**Rattus norvegicus Bcap29 (B-cell receptor-associated protein)**

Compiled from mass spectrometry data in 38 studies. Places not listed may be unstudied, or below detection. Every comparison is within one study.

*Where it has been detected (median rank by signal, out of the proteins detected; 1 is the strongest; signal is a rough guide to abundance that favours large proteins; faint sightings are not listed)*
- spermatids | #250 of 4200 (1 study)
- R28 cells | #300 of 4200 (1 study)
- spermatocytes | #390 of 4300 (1 study)
- cultured neuronal cells | #1100 of 6300 (1 study)
- blood | #660 of 1400 (1 study)
- medial prefrontal cortex | #1300 of 4500 (1 study)
- NR8383 cells | #1500 of 6000 (1 study)
- testis | #1500 of 4400 (2 studies)
- Sertoli cells | #1600 of 4400 (1 study)
- kidney tubules | #2000 of 5900 (1 study)
- glomerulus | #2100 of 6200 (1 study)
- spinal cord | #2300 of 7100 (1 study)
- cardiomyocyte-neuron co-culture | #1400 of 2500 (1 study)
- heart | #2200 of 4600 (5 studies, 1100 to 3100)
- left ventricle | #2400 of 5400 (1 study)
- INS-1 cells | #2400 of 5000 (1 study)
- heart left ventricle | #2100 of 3400 (3 studies, 1200 to 2500)
- right ventricle | #2600 of 5300 (1 study)
- frontal cortex | #2500 of 4800 (1 study)
- oligodendrocyte precursor cells | #2100 of 3400 (1 study)
- cardiomyocytes | #2500 of 4700 (2 studies)
- thymus | #2300 of 3800 (1 study)
- hippocampus | #3000 of 5600 (5 studies, 1900 to 4300)
- right atrium | #3300 of 5700 (1 study)
- primitive heart tube | #3800 of 7100 (1 study)
- bone marrow mesenchymal stromal cells | #3900 of 7300 (1 study)
- left atrium | #3500 of 5600 (1 study)
- nucleus accumbens | #3600 of 5900 (2 studies, 2300 to 4900)
- INS-1E cells | #4900 of 10000 (1 study)
- neurointermediate lobe of pituitary | #4600 of 7400 (2 studies, 4300 to 5000)
- heart primordium | #4900 of 7200 (1 study)

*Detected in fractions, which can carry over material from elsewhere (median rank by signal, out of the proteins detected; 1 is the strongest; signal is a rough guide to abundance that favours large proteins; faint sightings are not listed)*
- L6 myoblasts, membranes | #170 of 6200 (1 study)
- brain, synaptic vesicles | #810 of 3200 (1 study)

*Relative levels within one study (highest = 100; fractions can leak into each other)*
- left ventricle 100, right ventricle 81, right atrium 39, left atrium 39
- testis 100, lung 19, kidney 12
- fractions of INS-1E cells: membranes 100, whole 65, nucleus 34

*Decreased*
- 3 days of differentiation vs undifferentiated myoblasts, in membrane-enriched fraction of rat L6 myoblast cell line differentiated into myotubes: 1.5x (n=3)
- 7-day myotubes vs undifferentiated myoblasts, in membrane-enriched fraction of rat L6 myoblast cell line differentiated into myotubes: 1.4x (n=3)

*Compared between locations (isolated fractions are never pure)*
- nucleus vs total lysate, in Rattus norvegicus INS-1E cells: 1.9x lower (n=3)
- left atrium vs left ventricle, in heart tissue of rats: 2.6x lower (n=3)
- testis vs kidney, in Rattus norvegicus: 7.9x higher (n=4)